**Saccharomyces cerevisiae ZEO1 Protein ZEO1**

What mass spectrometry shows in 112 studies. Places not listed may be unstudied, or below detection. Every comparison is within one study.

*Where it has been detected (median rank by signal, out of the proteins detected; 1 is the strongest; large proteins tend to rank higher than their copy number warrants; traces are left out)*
- colonies [rank 33 of 2500 (1 study)]
- meiotic cells [rank 89 of 2600 (1 study)]
- cultured cells [rank 180 of 2800 (91 studies, middle half 98 to 380)]

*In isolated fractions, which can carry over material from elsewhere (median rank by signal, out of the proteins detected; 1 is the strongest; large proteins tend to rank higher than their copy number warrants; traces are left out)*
- cultured cells, 6,000 g pellet [rank 8 of 4000 (1 study)]
- cultured cells, 3,000 g pellet [rank 23 of 3900 (1 study)]
- cultured cells, 1,000 g pellet [rank 32 of 3900 (1 study)]
- cultured cells, 12,000 g pellet [rank 38 of 3600 (1 study)]
- cultured cells, 24,000 g pellet [rank 120 of 3400 (1 study)]
- cultured cells, vacuoles [rank 84 of 1600 (4 studies, 28 to 140)]
- cultured cells, crude membranes [rank 170 of 3500 (1 study)]
- cultured cells, mitochondria [rank 170 of 2900 (4 studies, 96 to 550)]
- cultured cells, cytosol [rank 180 of 2600 (1 study)]
- cultured cells, soluble fraction [rank 190 of 1900 (2 studies, 93 to 280)]
- cultured cells, nucleus [rank 250 of 3400 (2 studies, 180 to 320)]
- cultured cells, 78,000 g pellet [rank 260 of 2800 (1 study)]
- cultured cells, insoluble fraction [rank 540 of 3000 (2 studies, 240 to 840)]
- cultured cells, chromatin [rank 890 of 4000 (1 study)]
- cultured cells, vacuolar membrane [rank 750 of 2600 (1 study)]

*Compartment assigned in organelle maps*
- plasma membrane [yeast cells]

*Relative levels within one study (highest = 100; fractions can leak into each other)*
- fractions of cultured cells: whole 100, crude membranes 53, ER membranes, Rtn1 immunoisolation 33, carbonate-washed membranes 8
- fractions of cultured cells: 30 kDa filter retentate 100, 50 kDa filter retentate 51, 100 kDa filter retentate 39
- fractions of cultured cells: 6,000 g pellet 100, 3,000 g pellet 77, 1,000 g pellet 76, 12,000 g pellet 70, down to 78,000 g pellet 7

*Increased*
- Saccharomyces cerevisiae chemostat cultures at dilution rate 0.2 per hour | nitrogen limitation (C/N 50) vs carbon limitation | 1.6x (n=2)
- Saccharomyces cerevisiae cells | 42 °C for 60 min vs 25 °C, Hsf1-depleted Msn2/4-deleted cells | 1.8x (n=3)
- diploid SK1 budding yeast cells | 10 h vs 0 h in sporulation medium | 1.7x (n=3)
- Saccharomyces cerevisiae BY4741 cells grown in YPD | tif51A-3 eIF5A mutant vs wild-type, both at 25°C | 3.3x (n=3)
- clarified lysate of Saccharomyces cerevisiae BY4742 cells from log-phase culture | desiccated and rehydrated soluble fraction vs total lysate | 2.4x (n=3)
- whole cells of Saccharomyces cerevisiae strain BY4741 | oleate vs glucose as carbon source | 1.6x (n=4)
- haploid Saccharomyces cerevisiae cells grown in SCD medium | prior heat shock vs no heat shock, 1 h glucose starvation | 1.8x (n=4)

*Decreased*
- soluble fraction of Saccharomyces cerevisiae cultures | 37 °C for 30 min then recovery at 25 °C vs 25 °C | 2.7x (n=3)
- soluble fraction of Saccharomyces cerevisiae cultures | 42 °C for 30 min then recovery at 25 °C vs 25 °C | 2.6x (n=3)
- whole-cell extracts of Saccharomyces cerevisiae cells sorted by replicative age | replicatively aged vs young cells, both under caloric restriction | 5.1x (n=3)
- Saccharomyces cerevisiae cells grown in synthetic complete glucose medium | ups1Δ vs wild type | 1.7x (n=4)
- Saccharomyces cerevisiae cells | 37 °C for 60 min vs 25 °C, Hsf1-depleted Msn2/4-deleted cells | 1.9x (n=3)
- exponentially growing Saccharomyces cerevisiae W303 cells in YEPD medium at 25 °C | ubc4 deletion vs wild type | 1.5x (n=3)
- whole-cell homogenate of Saccharomyces cerevisiae (strain SSY122) cells grown in SCD medium | 8 mM DTT (2 h) vs untreated | 1.8x (n=3)

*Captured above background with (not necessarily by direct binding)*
- streptavidin pull-downs of desthiobiotin-labeled proteins from Saccharomyces cerevisiae cells | DestniID-Odc1 proximity labeling vs empty-vector control | quantified only in DestniID-Odc1 (n=3)

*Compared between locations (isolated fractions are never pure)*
- Saccharomyces cerevisiae cells expressing Elo3 bait grown in SCD complete medium | Elo3-isolated ER membranes vs whole cell lysate | 16x lower (n=3)
- Saccharomyces cerevisiae cells expressing Rtn1 bait grown in SCD complete medium | Rtn1-isolated ER membranes vs whole cell lysate | 13x lower (n=3)

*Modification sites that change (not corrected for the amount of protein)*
- S110 phosphorylation (Q08245): Saccharomyces cerevisiae BY4741 cells | starvation vs exponential growth | 1.7x higher (n=2)
- S25 phosphorylation (Q08245): Saccharomyces cerevisiae cells grown in SD medium | 8 days of starvation vs exponential growth, both untreated | 5.4x lower (n=3)
- S25 phosphorylation (Q08245): Saccharomyces cerevisiae BY4741 cells | starvation vs exponential growth | 2.8x higher (n=2)
- S40 phosphorylation (Q08245): W303 Saccharomyces cerevisiae cells synchronized in G1 with alpha factor and released | nocodazole mitotic arrest (90 min) vs early S-phase (30 min) after release from G1 | 1.6x higher (n=3)
- S40 phosphorylation (Q08245): Saccharomyces cerevisiae cells grown in SD medium | heat shock vs exponential growth, both untreated | 2.5x higher (n=3)
- S40 phosphorylation (Q08245): Saccharomyces cerevisiae wild-type cells grown in synthetic dextrose complete medium | nitrogen starvation vs exponential growth, wild type | 1.6x higher (n=6)
- S40 phosphorylation (Q08245): Saccharomyces cerevisiae BY4741 cells | starvation vs exponential growth | 1.5x higher (n=2)
- S85 phosphorylation (Q08245): Saccharomyces cerevisiae BY4741 cells | starvation vs exponential growth | 14x lower (n=2)
- S85 and/or S89 phosphorylation (Q08245): Saccharomyces cerevisiae BY4741 and GAL1-PPZ1 strain cells grown on raffinose and shifted to galactose | Ppz1 overexpression vs wild type, 240 min in galactose | 2.8x lower (n=4)
- S89 phosphorylation (Q08245): Saccharomyces cerevisiae BY4741 cells | starvation vs exponential growth | 7.4x lower (n=2)
- T10 phosphorylation (Q08245): Saccharomyces cerevisiae wild-type cells grown in synthetic dextrose complete medium | nitrogen starvation vs exponential growth, wild type | 1.6x lower (n=6)
- T22 phosphorylation (Q08245): Saccharomyces cerevisiae cells grown in synthetic dextrose complete medium | rapamycin for 1 h vs untreated, in npr1 deletion cells | 3.5x higher (n=3)
- T22 phosphorylation (Q08245): Saccharomyces cerevisiae cells grown in SD medium | heat shock vs exponential growth, both untreated | 3x higher (n=3)
- T22 phosphorylation (Q08245): Saccharomyces cerevisiae wild-type cells grown in synthetic dextrose complete medium | nitrogen starvation vs exponential growth, wild type | 2.4x higher (n=6)
- T22 phosphorylation (Q08245): Saccharomyces cerevisiae BY4741 cells | starvation vs exponential growth | 3.8x higher (n=2)